== Cavia porcellus Cfl1 – ADF-H domain-containing protein ==

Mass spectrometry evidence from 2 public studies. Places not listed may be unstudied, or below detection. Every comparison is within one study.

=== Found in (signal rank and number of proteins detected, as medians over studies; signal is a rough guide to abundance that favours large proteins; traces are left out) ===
choroid | rank 120 of 6700 (1 study)
sclera | rank 270 of 6100 (1 study)
cochlea | rank 120 of 1300 (1 study)
retina | rank 400 of 6600 (1 study)